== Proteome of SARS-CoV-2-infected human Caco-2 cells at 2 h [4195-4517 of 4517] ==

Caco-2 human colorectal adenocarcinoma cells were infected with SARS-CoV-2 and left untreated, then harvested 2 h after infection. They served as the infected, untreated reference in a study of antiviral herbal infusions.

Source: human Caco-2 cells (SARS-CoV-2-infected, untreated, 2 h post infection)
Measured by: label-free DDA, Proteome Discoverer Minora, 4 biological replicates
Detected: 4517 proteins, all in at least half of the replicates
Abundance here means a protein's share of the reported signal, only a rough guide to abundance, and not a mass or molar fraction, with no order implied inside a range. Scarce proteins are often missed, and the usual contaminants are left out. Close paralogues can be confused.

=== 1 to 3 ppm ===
ABCG2 (Broad substrate specificity ATP-binding cassette transporter ABCG2); ADAP1 (Arf-GAP with dual PH domain-containing protein 1); ADGRE5 (Adhesion G protein-coupled receptor E5); ADH6 (Alcohol dehydrogenase 6); AGT (Angiotensinogen); AKAP5 (A-kinase anchor protein 5); AKR1C2 (Aldo-keto reductase family 1 member C2); ARAF (Serine/threonine-protein kinase A-Raf); ARHGAP26 (Rho GTPase-activating protein 26); ARHGAP27 (Rho GTPase-activating protein 27); ARHGEF11 (Rho guanine nucleotide exchange factor 11); ARID4A (AT-rich interactive domain-containing protein 4A); ARIH1 (E3 ubiquitin-protein ligase ARIH1); ARPIN (Arpin).
ATG16L1 (Autophagy-related protein 16-1); ATP13A3 (Polyamine-transporting ATPase 13A3); ATP6V0A1 (V-type proton ATPase 116 kDa subunit a 1); ATP9A (Probable phospholipid-transporting ATPase IIA); BAZ2A (Bromodomain adjacent to zinc finger domain protein 2A); BLM (RecQ-like DNA helicase BLM); BLOC1S3 (Biogenesis of lysosome-related organelles complex 1 subunit 3); BORCS5 (BLOC-1-related complex subunit 5); BPTF (Nucleosome-remodeling factor subunit BPTF); BRD8 (Bromodomain-containing protein 8); BSPRY (B box and SPRY domain-containing protein); BTAF1 (TATA-binding protein-associated factor 172); C17orf75 (Protein Njmu-R1); C3orf38 (Uncharacterized protein C3orf38).
CC2D1A (Coiled-coil and C2 domain-containing protein 1A); CDC42EP4 (Cdc42 effector protein 4); CDCA2 (Cell division cycle-associated protein 2); CDKN2AIP (CDKN2A-interacting protein); CEBPB (CCAAT/enhancer-binding protein beta); CEP131 (Centrosomal protein of 131 kDa); CGNL1 (Cingulin-like protein 1); CHCHD5 (Coiled-coil-helix-coiled-coil-helix domain-containing protein 5); CHD8 (Chromodomain-helicase-DNA-binding protein 8); CHM (Rab proteins geranylgeranyltransferase component A 1); CHMP6 (Charged multivesicular body protein 6); CHUK (Inhibitor of nuclear factor kappa-B kinase subunit alpha); CLDN3 (Claudin-3); CNOT10 (CCR4-NOT transcription complex subunit 10).
CNOT6 (CCR4-NOT transcription complex subunit 6); COBLL1 (Cordon-bleu protein-like 1); COQ8B (Atypical kinase COQ8B, mitochondrial); CPNE7 (Copine-7); CRELD2 (Protein disulfide isomerase CRELD2); CRTAP (Cartilage-associated protein); CSRP2 (Cysteine and glycine-rich protein 2); CTH (Cystathionine gamma-lyase); CTNNAL1 (Alpha-catulin); CYTH2 (Cytohesin-2); DCAF11 (DDB1- and CUL4-associated factor 11); DHPS (Deoxyhypusine synthase); DIS3L2 (DIS3-like exonuclease 2); DNAJB2 (DnaJ homolog subfamily B member 2).
DNMT3A (DNA (cytosine-5)-methyltransferase 3A); DUS2 (tRNA-dihydrouridine(20) synthase [NAD(P)+]-like); EIF4G3 (Eukaryotic translation initiation factor 4 gamma 3); ELMO3 (Engulfment and cell motility protein 3); ELP2 (Elongator complex protein 2); EP400 (E1A-binding protein p400); ERAP2 (Endoplasmic reticulum aminopeptidase 2); ERBB2 (Receptor tyrosine-protein kinase erbB-2); ERCC3 (General transcription and DNA repair factor IIH helicase/translocase subunit XPB); ESS2 (Splicing factor ESS-2 homolog); FAIM (Fas apoptotic inhibitory molecule 1); FBXL12 (F-box/LRR-repeat protein 12); FBXL18 (F-box/LRR-repeat protein 18); FNBP1 (Formin-binding protein 1).
FNBP4 (Formin-binding protein 4); FOXA1 (Hepatocyte nuclear factor 3-alpha); FOXRED2 (FAD-dependent oxidoreductase domain-containing protein 2); FPGS (Folylpolyglutamate synthase, mitochondrial); FPGT (Fucose-1-phosphate guanylyltransferase); FXR2 (RNA-binding protein FXR2); GAN (Gigaxonin); GDAP1 (Ganglioside-induced differentiation-associated protein 1); GHDC (GH3 domain-containing protein); GIT2 (ARF GTPase-activating protein GIT2); GLE1 (mRNA export factor GLE1); GNAQ (Guanine nucleotide-binding protein G(q) subunit alpha); GOLGA4 (Golgin subfamily A member 4); GPATCH1 (G patch domain-containing protein 1).
GPHN (Gephyrin); GPR107 (Protein GPR107); GRIPAP1 (GRIP1-associated protein 1); GTF2H1 (General transcription factor IIH subunit 1); HELZ2 (3'-5' exoribonuclease HELZ2); HIC2 (Hypermethylated in cancer 2 protein); HIRA (Protein HIRA); HMGXB4 (HMG domain-containing protein 4); HSPA13 (Heat shock 70 kDa protein 13); HSPA6 (Heat shock 70 kDa protein 6); KDM3A (Lysine-specific demethylase 3A); KIF1B (Kinesin-like protein KIF1B); KIF3A (Kinesin-like protein KIF3A); KLF5 (Krueppel-like factor 5).
LACTB (Serine beta-lactamase-like protein LACTB, mitochondrial); LIPA (Lysosomal acid lipase/cholesteryl ester hydrolase); LTN1 (E3 ubiquitin-protein ligase listerin); MACROD1 (ADP-ribose glycohydrolase MACROD1); MECP2 (Methyl-CpG-binding protein 2); MED30 (Mediator of RNA polymerase II transcription subunit 30); MED4 (Mediator of RNA polymerase II transcription subunit 4); MELK (Maternal embryonic leucine zipper kinase); MEN1 (Menin); METTL26 (Methyltransferase-like 26); MFN2 (Mitofusin-2); MGAT1 (Alpha-1,3-mannosyl-glycoprotein 2-beta-N-acetylglucosaminyltransferase); MGAT4B (Alpha-1,3-mannosyl-glycoprotein 4-beta-N-acetylglucosaminyltransferase B); MICU1 (Calcium uptake protein 1, mitochondrial).
MICU2 (Calcium uptake protein 2, mitochondrial); MIS12 (Protein MIS12 homolog); MKLN1 (Muskelin); MLF2 (Myeloid leukemia factor 2); MOCS2 (Molybdopterin synthase catalytic subunit); MPZL2 (Myelin protein zero-like protein 2); MTARC2 (Mitochondrial amidoxime reducing component 2); MTMR12 (Myotubularin-related protein 12); MTMR2 (Phosphatidylinositol-3,5-bisphosphate 3-phosphatase MTMR2); MYEF2 (Myelin expression factor 2); MYORG (Myogenesis-regulating glycosidase); NCBP2AS2 (Protein NCBP2AS2); NCDN (Neurochondrin); NFKB2 (Nuclear factor NF-kappa-B p100 subunit).
NKIRAS2 (NF-kappa-B inhibitor-interacting Ras-like protein 2); NSUN6 (tRNA (cytosine(72)-C(5))-methyltransferase NSUN6); NT5DC2 (5'-nucleotidase domain-containing protein 2); OTUD6B (Deubiquitinase OTUD6B); PAXBP1 (PAX3- and PAX7-binding protein 1); PBXIP1 (Pre-B-cell leukemia transcription factor-interacting protein 1); PEF1 (Peflin); PEX1 (Peroxisomal ATPase PEX1); PEX11B (Peroxisomal membrane protein 11B); PEX5 (Peroxisomal targeting signal 1 receptor); PHLDB2 (Pleckstrin homology-like domain family B member 2); PIK3R1 (Phosphatidylinositol 3-kinase regulatory subunit alpha); PIP4K2A (Phosphatidylinositol 5-phosphate 4-kinase type-2 alpha); PIP4P1 (Type 1 phosphatidylinositol 4,5-bisphosphate 4-phosphatase).
PKN1 (Serine/threonine-protein kinase N1); PLCB1 (1-phosphatidylinositol 4,5-bisphosphate phosphodiesterase beta-1); PLEKHA7 (Pleckstrin homology domain-containing family A member 7); PNISR (Arginine/serine-rich protein PNISR); PNKD (Probable thioesterase PNKD); POLR1F (DNA-directed RNA polymerase I subunit RPA43); PPIL3 (Peptidyl-prolyl cis-trans isomerase-like 3); PRC1 (Protein regulator of cytokinesis 1); PREPL (Prolyl endopeptidase-like); PRKCZ (Protein kinase C zeta type); PRPF39 (Pre-mRNA-processing factor 39); PRSS23 (Serine protease 23); PTPRF (Receptor-type tyrosine-protein phosphatase F); PUS10 (tRNA pseudouridine synthase Pus10).
PUS7L (Pseudouridylate synthase PUS7L); PXMP2 (Peroxisomal membrane protein 2); RAB24 (Ras-related protein Rab-24); RABEP1 (Rab GTPase-binding effector protein 1); RAI1 (Retinoic acid-induced protein 1); RALBP1 (RalA-binding protein 1); RBM19 (Probable RNA-binding protein 19); REEP4 (Receptor expression-enhancing protein 4); RHOB (Rho-related GTP-binding protein RhoB); RHOF (Rho-related GTP-binding protein RhoF); RING1 (E3 ubiquitin-protein ligase RING1); RMI1 (RecQ-mediated genome instability protein 1); RUFY2 (RUN and FYVE domain-containing protein 2); RUSF1 (RUS family member 1).
RWDD4 (RWD domain-containing protein 4); SAMD4B (Protein Smaug homolog 2); SARM1 (NAD(+) hydrolase SARM1); SCAF1 (Splicing factor, arginine/serine-rich 19); SEC24D (Protein transport protein Sec24D); SFXN2 (Sideroflexin-2); SHC1 (SHC-transforming protein 1); SLC12A4 (Solute carrier family 12 member 4); SLC12A9 (Solute carrier family 12 member 9); SLC25A12 (Electrogenic aspartate/glutamate antiporter SLC25A12, mitochondrial); SLC25A16 (Solute carrier family 25 member 16); SNX11 (Sorting nexin-11); SNX18 (Sorting nexin-18); SP100 (Nuclear autoantigen Sp-100).
SPAG7 (Sperm-associated antigen 7); SPTBN2 (Spectrin beta chain, non-erythrocytic 2); SRBD1 (S1 RNA-binding domain-containing protein 1); SRSF8 (Serine/arginine-rich splicing factor 8); STAM2 (Signal transducing adapter molecule 2); STRIP1 (Striatin-interacting protein 1); SYF2 (Pre-mRNA-splicing factor SYF2); TAF4 (Transcription initiation factor TFIID subunit 4); TAF7 (Transcription initiation factor TFIID subunit 7); TAOK1 (Serine/threonine-protein kinase TAO1); TAPBP (Tapasin); TBC1D10A (TBC1 domain family member 10A); TBC1D10B (TBC1 domain family member 10B); TBK1 (Serine/threonine-protein kinase TBK1).
TBP (TATA-box-binding protein); TCF25 (Ribosome quality control complex subunit TCF25); THAP11 (THAP domain-containing protein 11); THNSL1 (Threonine synthase-like 1); TIMM10B (Mitochondrial import inner membrane translocase subunit Tim10 B); TMLHE (Trimethyllysine dioxygenase, mitochondrial); TOM1L1 (TOM1-like protein 1); TOPBP1 (DNA topoisomerase 2-binding protein 1); TOR1A (Torsin-1A); TPST1 (Protein-tyrosine sulfotransferase 1); TRIM33 (E3 ubiquitin-protein ligase TRIM33); TRIOBP (TRIO and F-actin-binding protein); TTK (Dual specificity protein kinase TTK); TXNIP (Thioredoxin-interacting protein).
UBE3C (Ubiquitin-protein ligase E3C); UBXN6 (UBX domain-containing protein 6); USP36 (Ubiquitin carboxyl-terminal hydrolase 36); USP8 (Ubiquitin carboxyl-terminal hydrolase 8); VIPAS39 (Spermatogenesis-defective protein 39 homolog); VPS18 (Vacuolar protein sorting-associated protein 18 homolog); WDR48 (WD repeat-containing protein 48); XPC (DNA repair protein complementing XP-C cells); XPO6 (Exportin-6); YBX2 (Y-box-binding protein 2); YIF1A (Protein YIF1A); ZC3H7B (Zinc finger CCCH domain-containing protein 7B); ZFYVE21 (Zinc finger FYVE domain-containing protein 21); ZNF148 (Zinc finger protein 148).
ZNF217 (Zinc finger protein 217); ZNF451 (E3 SUMO-protein ligase ZNF451); ZNF512 (Zinc finger protein 512); ZNF592 (Zinc finger protein 592).

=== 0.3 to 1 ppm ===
ACTBL2 (Beta-actin-like protein 2); ACTR5 (Actin-related protein 5); AKAP13 (A-kinase anchor protein 13); ALG9 (Alpha-1,2-mannosyltransferase ALG9); BICC1 (Protein bicaudal C homolog 1); BLOC1S5 (Biogenesis of lysosome-related organelles complex 1 subunit 5); C1orf174 (UPF0688 protein C1orf174); CACTIN (Splicing factor Cactin); CC2D1B (Coiled-coil and C2 domain-containing protein 1B); CD14 (Monocyte differentiation antigen CD14); CDAN1 (Codanin-1); CDC25C (M-phase inducer phosphatase 3); CDC42BPG (Serine/threonine-protein kinase MRCK gamma); CHTF18 (Chromosome transmission fidelity protein 18 homolog); CLCN2 (Chloride channel protein 2); COMTD1 (Catechol O-methyltransferase domain-containing protein 1); COX11 (Cytochrome c oxidase assembly protein COX11, mitochondrial); CRYL1 (Lambda-crystallin homolog).
CSNK1G1 (Casein kinase I isoform gamma-1); CUTC (Copper homeostasis protein cutC homolog); CWF19L2 (CWF19-like protein 2); CYP1A1 (Cytochrome P450 1A1); DENND10 (DENN domain-containing protein 10); DENND11 (DENN domain-containing protein 11); EAPP (E2F-associated phosphoprotein); EIF2AK4 (eIF-2-alpha kinase GCN2); EPHA4 (Ephrin type-A receptor 4); ERBIN (Erbin); FBXO21 (F-box only protein 21); FBXW11 (F-box/WD repeat-containing protein 11); GEMIN7 (Gem-associated protein 7); GGA1 (ADP-ribosylation factor-binding protein GGA1); GK3 (Glycerol kinase 3); GNB1L (Guanine nucleotide-binding protein subunit beta-like protein 1); GRN (Progranulin); GSTCD (Glutathione S-transferase C-terminal domain-containing protein).
GTSE1 (G2 and S phase-expressed protein 1); HELZ (Probable helicase with zinc finger domain); HLCS (Biotin--protein ligase); ITM2C (Integral membrane protein 2C); KANSL2 (KAT8 regulatory NSL complex subunit 2); KIAA1671 (Uncharacterized protein KIAA1671); KIRREL1 (Kin of IRRE-like protein 1); LRCH3 (DISP complex protein LRCH3); LZTFL1 (Leucine zipper transcription factor-like protein 1); MACC1 (Metastasis-associated in colon cancer protein 1); MALT1 (Mucosa-associated lymphoid tissue lymphoma translocation protein 1); MAP3K4 (Mitogen-activated protein kinase kinase kinase 4); MAP3K7 (Mitogen-activated protein kinase kinase kinase 7); MEAF6 (Chromatin modification-related protein MEAF6); MED14 (Mediator of RNA polymerase II transcription subunit 14); MED29 (Mediator of RNA polymerase II transcription subunit 29); MPP7 (MAGUK p55 subfamily member 7); MT-ND5 (NADH-ubiquinone oxidoreductase chain 5).
MTR (Methionine synthase); N4BP1 (NEDD4-binding protein 1); NBEAL2 (Neurobeachin-like protein 2); NECAP2 (Adaptin ear-binding coat-associated protein 2); NEPRO (Nucleolus and neural progenitor protein); NME6 (Nucleoside diphosphate kinase 6); NME7 (Nucleoside diphosphate kinase homolog 7); NPRL3 (GATOR1 complex protein NPRL3); NSMCE1 (Non-structural maintenance of chromosomes element 1 homolog); OCRL (Inositol polyphosphate 5-phosphatase OCRL); ORMDL3 (ORM1-like protein 3); PACS1 (Phosphofurin acidic cluster sorting protein 1); PBLD (Phenazine biosynthesis-like domain-containing protein); PBRM1 (Protein polybromo-1); PDSS2 (All trans-polyprenyl-diphosphate synthase PDSS2); PEX16 (Peroxisomal membrane protein PEX16); POLR1D (DNA-directed RNA polymerases I and III subunit RPAC2); POLR3B (DNA-directed RNA polymerase III subunit RPC2).
PRUNE1 (Exopolyphosphatase PRUNE1); PTPRA (Receptor-type tyrosine-protein phosphatase alpha); PWWP2A (PWWP domain-containing protein 2A); RAVER2 (Ribonucleoprotein PTB-binding 2); RICTOR (Rapamycin-insensitive companion of mTOR); RIOK2 (Serine/threonine-protein kinase RIO2); SLC25A17 (Peroxisomal membrane protein PMP34); SLU7 (Pre-mRNA-splicing factor SLU7); SMG1 (Serine/threonine-protein kinase SMG1); SPTLC3 (Serine palmitoyltransferase 3); STAT5B (Signal transducer and activator of transcription 5B); TEX2 (Testis-expressed protein 2); TLK1 (Serine/threonine-protein kinase tousled-like 1); TRIO (Triple functional domain protein); TUFT1 (Tuftelin); UBE2D2 (Ubiquitin-conjugating enzyme E2 D2); USP13 (Ubiquitin carboxyl-terminal hydrolase 13); USP34 (Ubiquitin carboxyl-terminal hydrolase 34).
WDR6 (tRNA (34-2'-O)-methyltransferase regulator WDR6); WIPI2 (WD repeat domain phosphoinositide-interacting protein 2); ZWILCH (Protein zwilch homolog).

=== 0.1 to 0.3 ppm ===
MERTK (Tyrosine-protein kinase Mer); NFRKB (Nuclear factor related to kappa-B-binding protein).